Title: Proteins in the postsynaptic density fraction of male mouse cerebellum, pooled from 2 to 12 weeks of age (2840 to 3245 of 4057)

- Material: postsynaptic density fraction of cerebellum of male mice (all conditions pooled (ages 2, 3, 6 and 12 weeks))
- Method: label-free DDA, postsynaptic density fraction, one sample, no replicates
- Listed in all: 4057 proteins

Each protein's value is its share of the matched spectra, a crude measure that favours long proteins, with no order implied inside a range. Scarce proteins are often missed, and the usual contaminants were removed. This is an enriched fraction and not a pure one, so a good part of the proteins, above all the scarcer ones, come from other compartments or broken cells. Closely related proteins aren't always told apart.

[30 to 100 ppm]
id	protein
10092608	glutathione S-transferase P 1
10257421	centrin-2
1037241539	NADH dehydrogenase subunit 1 (mitochondrion)
1039727362	voltage-dependent R-type calcium channel subunit alpha-1E isoform X2
1039737730	SRC kinase signaling inhibitor 1 isoform X13
1039740213	protein unc-79 homolog isoform X1
1039751179	RNA binding protein fox-1 homolog 1 isoform X23
1039766394	microtubule-actin cross-linking factor 1 isoform X3
1039774052	probable 28S rRNA (cytosine-C(5))-methyltransferase isoform X1
1039779567	protein FAM196A isoform X1
1039796303	gamma-aminobutyric acid receptor subunit alpha-3 isoform X1
1039796941	mitochondrial import inner membrane translocase subunit Tim17-B isoform X1
10946604	protein transport protein Sec61 subunit alpha isoform 2
10946942	endothelial differentiation-related factor 1
110625690	ATP-dependent DNA helicase Q1 isoform 1
11066228	cathepsin F
111038118	hydroxyacyl-coenzyme A dehydrogenase, mitochondrial precursor
11275391	SDF2 like protein 1
115270960	BAG family molecular chaperone regulator 3
115495455	5'-3' exoribonuclease 1 isoform 1
1167906	alpha-1(XVIII) collagen
116875854	cyclin-dependent kinase 5 activator 2
117616146	Jik [synthetic construct]
117647238	zinc finger and BTB domain-containing protein 7A
118200730	ATP synthase F0 subunit 8 (mitochondrion)
119360327	zinc finger protein 385A
12004970	Nedd4 WW domain-binding protein 2
124244096	U4/U6.U5 tri-snRNP-associated protein 1
124297897	RIKEN cDNA 1810074P20 gene
1244720	laminin beta 2
124486905	remodeling and spacing factor 1
125347788	protein Shroom2 isoform 1
1255116	heat-responsive protein
125858934	Gria3 protein
126090620	dapper homolog 3
1279556	
12833653	unnamed protein product
12837563	unnamed protein product
12847642	unnamed protein product
12849983	unnamed protein product
12852223	unnamed protein product
12857334	unnamed protein product
12859396	unnamed protein product
1292952	3-hydroxy-3-methylglutaryl-CoA lyase
13384616	guanine nucleotide-binding protein G(I)/G(S)/G(O) subunit gamma-10 precursor
13384710	H/ACA ribonucleoprotein complex subunit 1
13384756	eukaryotic translation elongation factor 1 epsilon-1
13384760	dnaJ homolog subfamily C member 15
13384844	28S ribosomal protein S16, mitochondrial precursor
13385088	protein FAM107B
13385134	signal peptidase complex subunit 2
13385288	crooked neck-like protein 1
13385320	vacuolar protein sorting-associated protein 28 homolog isoform 1
13385752	39S ribosomal protein L49, mitochondrial
13385888	ribosomal protein 63, mitochondrial
13386120	H/ACA ribonucleoprotein complex subunit 2
134053873	SCAN domain containing 3
1353272	
135667	Tissue factor
145279233	CBP80/20-dependent translation initiation factor
146134371	uncharacterized protein C7orf50 homolog
146229342	myosin regulatory light chain 10 isoform 1
14714866	Nitrogen fixation gene 1 (S. cerevisiae)
147906108	NADH dehydrogenase (ubiquinone) complex I, assembly factor 6 precursor
148665153	dishevelled 3, dsh homolog (Drosophila), isoform CRA_a, partial
148666303	glycyl-tRNA synthetase, isoform CRA_b, partial
148667067	mCG132973, isoform CRA_a, partial
148668397	
148669431	RIKEN cDNA C330021A05, isoform CRA_a, partial
148669751	survival motor neuron domain containing 1, isoform CRA_b, partial
148669961	solute carrier family 6 (neurotransmitter transporter), member 17, isoform CRA_c, partial
148673010	D-aspartate oxidase, isoform CRA_a, partial
148674635	
148675119	polymerase (DNA directed), gamma, isoform CRA_b, partial
148675420	ADP-ribosylation factor GTPase activating protein 1, isoform CRA_c, partial
148676126	calcium channel, voltage-dependent, beta 2 subunit, isoform CRA_g, partial
148676526	protein phosphatase 2A, regulatory subunit B (PR 53), isoform CRA_b, partial
148677282	mCG20975, isoform CRA_c, partial
148677354	CCR4-NOT transcription complex, subunit 10, isoform CRA_b, partial
148678853	calcium homeostasis endoplasmic reticulum protein, isoform CRA_a, partial
148679020	glutaryl-Coenzyme A dehydrogenase, isoform CRA_a, partial
148679759	mCG132921, isoform CRA_a
148681779	mesoderm specific transcript, isoform CRA_b
148682136	mCG146161, partial
148682412	junctophilin 1, partial
148683864	tripartite motif protein 37
148684830	amyloid beta (A4) precursor protein-binding, family B, member 1, isoform CRA_c, partial
148684872	tripeptidyl peptidase I, isoform CRA_b
148686794	vaccinia related kinase 1, isoform CRA_b, partial
148687191	RIKEN cDNA A930021H16, isoform CRA_a
148687670	density-regulated protein, isoform CRA_b
148688632	mCG11432, isoform CRA_b, partial
148690023	mCG141872, isoform CRA_b
148690084	RIKEN cDNA 9430010O03, isoform CRA_d
148690173	mCG3701, isoform CRA_b
148690527	
148692003	sodium channel, voltage-gated, type I, beta, isoform CRA_a, partial
148692149	eukaryotic translation initiation factor 3, subunit 12, isoform CRA_a, partial
148693434	FAD-dependent oxidoreductase domain containing 1, isoform CRA_a, partial
148693608	poliovirus receptor-related 1, isoform CRA_a, partial
148694642	mCG49954, isoform CRA_a
148695053	Cobl-like 1, isoform CRA_b, partial
148696909	LSM4 homolog, U6 small nuclear RNA associated (S. cerevisiae), isoform CRA_a, partial
148698627	HECT domain containing 3, isoform CRA_a
148698775	RAB3B, member RAS oncogene family, isoform CRA_b, partial
148699271	tweety homolog 1 (Drosophila), isoform CRA_f, partial
148699911	S100 protein, beta polypeptide, neural, isoform CRA_a
148700191	pyrophosphatase (inorganic) 1, partial
148700816	guanine nucleotide binding protein (G protein), gamma 4 subunit
148702439	mitogen activated protein kinase kinase 6, isoform CRA_c, partial
148702938	ceruloplasmin, isoform CRA_c, partial
148703053	mitofusin 1, isoform CRA_c, partial
148703516	DNA segment, Chr 8, ERATO Doi 82, expressed, isoform CRA_a
148703826	
148703891	mCG121291, isoform CRA_a
148704283	RIKEN cDNA 9130227C08Rik
148704368	CKLF-like MARVEL transmembrane domain containing 5
148704607	translocase of inner mitochondrial membrane 9 homolog (yeast), isoform CRA_a, partial
148704645	spastic paraplegia 3A homolog (human), isoform CRA_b, partial
148704971	laminin B1 subunit 1, partial
148707562	ubiquitin carboxyl-terminal esterase L5, isoform CRA_b, partial
148707599	
148707696	small nuclear ribonucleoprotein E, isoform CRA_a, partial
148708308	calcium binding protein 39, isoform CRA_b, partial
148708402	cystathionine beta-synthase, isoform CRA_c, partial
148708559	THO complex 5, isoform CRA_b
148708892	
148708948	PRP4 pre-mRNA processing factor 4 homolog B (yeast), isoform CRA_a, partial
149243468	Chain A, Crystal Structure Of Bet3 Homolog (13277653) From Mus Musculus At 2.04 A Resolution
149408132	serine/threonine-protein kinase NLK
15011853	syntaxin-1A
15029763	Armadillo repeat containing, X-linked 3
15030028	Plasminogen activator, tissue
15126567	V-crk sarcoma virus CT10 oncogene homolog (avian)
15420743	SNF-1 related kinase
157951594	protein FAM69B precursor
157952206	BAG family molecular chaperone regulator 1 isoform 1L
15987503	tumor endothelial marker 7-related precursor
160298168	protein NipSnap homolog 2
160298211	prosaposin receptor GPR37 precursor
161016826	receptor expression-enhancing protein 5
165377173	serine/arginine-rich splicing factor 4
165932331	lactoylglutathione lyase
166197652	nuclear distribution protein nudE homolog 1 isoform a
166851842	storkhead-box protein 2 isoform 1
16716495	synembryn-A
16905129	N-terminal EF-hand calcium-binding protein 2
170650721	mast/stem cell growth factor receptor Kit isoform 1 precursor
171543899	plexin-A4 precursor
17225441	palmitoyl-protein thioesterase precursor
18129622	BMP-2-inducible protein kinase
1816442	GDNF receptor alpha
18254507	c-jun N-terminal kinase
187954371	SAPS domain family, member 1
187956543	Slit homolog 3 (Drosophila)
187956944	Isoc2a protein
19263322	methylosome protein 50
194328715	BUB3-interacting and GLEBS motif-containing protein ZNF207 isoform 1
19526794	CD81 antigen
19745144	cyclic AMP-responsive element-binding protein 1 isoform B
199559777	serine/threonine-protein phosphatase 5
20137771	Disabled homolog 1
20532015	Voltage-dependent calcium channel gamma-8 subunit
20809771	YTH domain family 2
20988692	Mitogen-activated protein kinase 8 interacting protein 2
21311891	transmembrane protein 43
21312236	heat shock 70 kDa protein 12B
21312520	dihydropteridine reductase
21312546	protein FAM162A
21312760	protein S100-A16
21313256	TLR4 interactor with leucine rich repeats precursor
21313668	adipocyte plasma membrane-associated protein
21362321	E3 ubiquitin-protein ligase RNF126
21617847	quinone oxidoreductase-like protein 1 isoform 1
21703824	glycosaminoglycan xylosylkinase
21704140	3-hydroxyisobutyrate dehydrogenase, mitochondrial precursor
21704174	spondin-1 precursor
21704180	serine/threonine-protein kinase SBK1
22122591	UBX domain-containing protein 1
223633888	protein shisa-7 isoform 1 precursor
22507341	tubulin polyglutamylase complex subunit 1
225734206	Chain A, Structure Of P-glycoprotein Reveals A Molecular Basis For Poly- Specific Drug Binding
226246654	protein dpy-30 homolog
226693333	interleukin-1 receptor accessory protein isoform d precursor
227497256	pre-mRNA-splicing factor 38A
2329849	rabaptin-5
23503231	ras association domain-containing protein 8
2367441	ATPase inhibitor
237874261	interleukin-1 receptor accessory protein-like 1 precursor
23821021	lysM and putative peptidoglycan-binding domain-containing protein 1
2500905	COUP transcription factor 1
253314408	protein SZT2
253314532	synaptoporin isoform 1
253795498	protein DEK
254540089	phosphoribosyl pyrophosphate synthase-associated protein 1
255003810	rab3 GTPase-activating protein non-catalytic subunit
255003819	transmembrane emp24 domain-containing protein 7 precursor
257153448	proSAAS precursor
26326975	unnamed protein product
26335579	unnamed protein product
26349771	unnamed protein product
26368672	unnamed protein product
268837281	nucleus accumbens-associated protein 1
27229022	charged multivesicular body protein 1b-2
27369527	CDKN2A-interacting protein
27369644	inter-alpha-trypsin inhibitor heavy chain H5 precursor
27502349	mitochondrial-processing peptidase subunit alpha precursor
28077021	TLD domain-containing protein 1
288541376	DIS3-like exonuclease 2 isoform 1
28972255	mKIAA0513 protein
291463307	protein shisa-9 isoform 1 precursor
29244114	vacuolar fusion protein CCZ1 homolog
29244450	protein C3orf33 homolog
295424164	histone-lysine N-methyltransferase NSD2 isoform 1
299890868	ATP-dependent RNA helicase DDX19B isoform 1
30039651	link protein 3 precursor
30348981	39S ribosomal protein L52, mitochondrial precursor
30354230	Polyglutamine binding protein 1
30424726	ras-related protein Rab-39B
30520001	CGG triplet repeat-binding protein 1
31542421	crk-like protein isoform 1
318101556	type II hair keratin
31980808	eukaryotic translation initiation factor 3 subunit G
31982212	junctophilin-4
32027990	death-associated protein kinase-beta
326319958	receptor expression-enhancing protein 3 isoform 1
33563288	cell division cycle and apoptosis regulator protein 1
33695139	centriolar coiled-coil protein of 110 kDa
339895744	collagen alpha-3(VI) chain isoform 1 precursor
34368584	zinc finger CCCH domain-containing protein 15
359465596	calcium-transporting ATPase type 2C member 1 isoform 1
365906249	eukaryotic translation initiation factor 3 subunit J-B
37360274	mKIAA1180 protein
37360280	mKIAA1196 protein
37360366	mKIAA1406 protein
37360382	mKIAA1433 protein
3747064	stomatin
37574070	uncharacterized protein C1orf21 homolog
38303987	Hras1 protein, partial
38524604	leucine-rich repeat-containing protein 75A
390407656	zinc finger protein DPF3 isoform 1
4529845	PHD-finger protein
46092406	mKIAA1828 protein
46402197	arf-GAP with coiled-coil, ANK repeat and PH domain-containing protein 3
49022699	mKIAA0363 protein
50489	pro-alpha-2(I) collagen
50510587	mKIAA0688 protein
50510613	mKIAA0739 protein
50510999	mKIAA1583 protein
51317397	protein-S-isoprenylcysteine O-methyltransferase
550821975	heterochromatin protein 1-binding protein 3 isoform 5
55769578	inaD-like protein isoform 1
56605680	THO complex subunit 6 homolog
56749780	E3 ubiquitin-protein ligase TRIM56
568786464	Chain A, Crystal Structure Of Murine Chronophin (pyridoxal Phosphate Phosphatase) In Complex With Beryllium Trifluoride
568907145	stromal membrane-associated protein 1 isoform X1
568908360	peptidyl-glycine alpha-amidating monooxygenase isoform X1
568914069	hamartin isoform X1
568914300	formin-like protein 2 isoform X3
568924767	adhesion G protein-coupled receptor L2 isoform X1
568929140	MAP7 domain-containing protein 1 isoform X2
568932788	RUN domain-containing protein 3B isoform X1
568933362	SWI/SNF-related matrix-associated actin-dependent regulator of chromatin subfamily D member 3 isoform X2
568934353	protocadherin-7 isoform X1
568935667	nuclear pore complex protein Nup54 isoform X1
568936305	E1A-binding protein p400 isoform X1
568938150	rab5 GDP/GTP exchange factor isoform X1
568939085	PAB-dependent poly(A)-specific ribonuclease subunit PAN3 isoform X1
568940229	tetraspanin-9 isoform X1
568940354	pituitary adenylate cyclase-activating polypeptide type I receptor isoform X1
568941650	ankyrin repeat domain-containing protein 26 isoform X1
568941707	Alstrom syndrome protein 1 homolog isoform X1
568949719	integrin-linked protein kinase isoform X1
568955975	voltage-dependent P/Q-type calcium channel subunit alpha-1A isoform X8
568958490	glutamate receptor 4 isoform X3
568961808	dnaJ homolog subfamily A member 4 isoform X1
568965505	A-kinase anchor protein 7 isoform X2
568967987	cleavage and polyadenylation specificity factor subunit 6 isoform X1
568968426	overexpressed in colon carcinoma 1 protein homolog isoform X3
568968781	glutamate receptor-interacting protein 1 isoform X1
568969829	inactive rhomboid protein 1 isoform X3
568969995	protein NipSnap homolog 1 isoform X1
568970094	centrosomal protein of 68 kDa isoform X1
568971166	serine/threonine-protein kinase LMTK1 isoform X2
568974591	rap1 GTPase-activating protein 2 isoform X3
568975808	C-Jun-amino-terminal kinase-interacting protein 4 isoform X1
568978603	polypeptide N-acetylgalactosaminyltransferase 16 isoform X1
568978698	metastasis-associated protein MTA1 isoform X1
568980664	autophagy-related protein 2 homolog B isoform X1
568984573	microtubule-associated serine/threonine-protein kinase 4 isoform X7
568986880	kinectin isoform X3
568990302	rapamycin-insensitive companion of mTOR isoform X1
568991034	TRIO and F-actin-binding protein isoform X1
568991060	acid-sensing ion channel 1 isoform X2
568991307	focal adhesion kinase 1 isoform X1
568993338	serine/threonine-protein phosphatase 6 regulatory subunit 2 isoform X1
568994534	CREB-binding protein isoform X1
568999444	receptor-type tyrosine-protein phosphatase mu isoform X1
568999891	FLYWCH-type zinc finger-containing protein 1 isoform X3
569000094	disks large-associated protein 1 isoform X10
569000747	regulator of microtubule dynamics protein 2 isoform X1
569001069	atlastin-2 isoform X1
569004475	casein kinase I isoform X1
569012064	FERM and PDZ domain-containing protein 4 isoform X1
57013279	cullin-7
57528312	regulating synaptic membrane exocytosis protein 1 isoform 1
58037137	essential MCU regulator, mitochondrial precursor
594190997	lysosome-associated membrane glycoprotein 2 isoform 3 precursor
594542509	NTF2-related export protein 2 isoform b
595582281	cohesin subunit SA-2 isoform 2
595763218	rho guanine nucleotide exchange factor 10-like protein isoform d
595763400	mRNA turnover protein 4 homolog isoform 1
59858539	XK-related protein 4
60360164	mKIAA0886 protein
60360472	mKIAA4026 protein
60360548	mKIAA4160 protein
61656182	WD repeat-containing protein 91
61740637	neuralized-like protein 4 isoform 1
6671557	AP-1 complex subunit mu-1
66730565	trafficking protein particle complex subunit 1
6679227	Purkinje cell protein 4
6679567	polymerase I and transcript release factor
6679821	protein farnesyltransferase/geranylgeranyltransferase type-1 subunit alpha
6679907	gamma-aminobutyric acid receptor subunit beta-1 precursor
6753198	BCL2/adenovirus E1B 19 kDa protein-interacting protein 3
6754696	macrophage migration inhibitory factor
6754870	ER membrane protein complex subunit 8
6755578	SWI/SNF-related matrix-associated actin-dependent regulator of chromatin subfamily B member 1 isoform 1
6755971	protein lin-7 homolog B
71892426	proline-rich protein 7
7242181	phospholipase D3
74151816	unnamed protein product
74191897	unnamed protein product
74200747	unnamed protein product
74201485	unnamed protein product
74208127	unnamed protein product
74208366	unnamed protein product
755498836	matrilin-4 isoform X1
755504127	double-stranded RNA-specific adenosine deaminase isoform X1
755509819	transmembrane protein 240 isoform X1
755511141	MLV-related proviral Env polyprotein
755520795	NT-3 growth factor receptor isoform X1
755525967	CREB-regulated transcription coactivator 1 isoform X1
755536320	EH domain-binding protein 1 isoform X1
755537506	kinase suppressor of Ras 1 isoform X1
755541484	neuroblastoma-amplified sequence isoform X1
755548080	fermitin family homolog 2 isoform X1
755561191	sorting nexin-2 isoform X1
755565726	MICOS complex subunit Mic26 isoform X1
75905849	centrosomal protein 2
77046155	Phyhip protein, partial
77736535	syntaxin-18 isoform 1
83716017	transmembrane protein 237 isoform 1
84043961	eukaryotic translation initiation factor 5B
85540473	mortality factor 4-like protein 1 isoform a
85701542	galactose-3-O-sulfotransferase 3
94467440	EH-domain containing 4
9790015	transmembrane emp24 domain-containing protein 2 precursor
9790261	protein TFG isoform 1
9790269	serine incorporator 1 precursor

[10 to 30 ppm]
gene or accession	name
1044899	
1049108	carbonyl reductase
124248572	prefoldin subunit 3
12746422	exportin-7
13517497	
148667867	Swi/SNF related matrix associated, actin dependent regulator of chromatin, subfamily a-like 1, isoform CRA_a, partial
148668175	endothelin receptor type B, isoform CRA_b, partial
148679359	par-6 (partitioning defective 6,) homolog alpha (C. elegans), isoform CRA_c, partial
148683194	integrator complex subunit 3, isoform CRA_a, partial
148683794	mitochondrial rRNA methyltransferase 1 homolog (S. cerevisiae), partial
148692474	TANK-binding kinase 1, isoform CRA_b, partial
148695328	integrin alpha V
148706586	RIKEN cDNA 2810417M05, partial
192659	short chain acyl-CoA dehydrogenase
21703986	phosphatidylinositol 4-kinase type 2-alpha
238624114	acyl-coenzyme A thioesterase 2, mitochondrial precursor
269784743	leucine zipper putative tumor suppressor 1
29165811	Glia maturation factor, beta
29244048	zinc finger protein 281
30047836	MutS homolog 2 (E. coli)
300934856	protein FAM63A isoform 1
31560705	long-chain-fatty-acid--CoA ligase 1
37360572	mKIAA1841 protein
401886133	
47575840	rho GTPase-activating protein 20
50510767	mKIAA1038 protein
568909720	centrosome-associated protein 350 isoform X1
568916742	protein kinase C-binding protein 1 isoform X7
568920663	RNA-binding Raly-like protein isoform X1
568926553	polypyrimidine tract-binding protein 3 isoform X2
568968995	probable E3 ubiquitin-protein ligase DTX3 isoform X1
568972299	breast carcinoma-amplified sequence 3 homolog isoform X1
568973887	teneurin-2 isoform X1
568989101	inactive ubiquitin carboxyl-terminal hydrolase 54 isoform X1
588282753	Rbm14-Rbm4 readthrough isoform a
652697920	glucosidase 2 subunit beta isoform 1 precursor
6753618	D-dopachrome decarboxylase
6753622	peroxisomal 2,4-dienoyl-CoA reductase
6754086	glutathione S-transferase Mu 5
6755698	surfeit locus protein 4
699045644	phospholipase D2 isoform 1
755515856	serine/threonine-protein kinase B-raf isoform X1
755519558	coiled-coil domain-containing protein 9 isoform X1
77020262	adenylate kinase 2, mitochondrial isoform a
84794611	prickle-like protein 1
9789999	G kinase-anchoring protein 1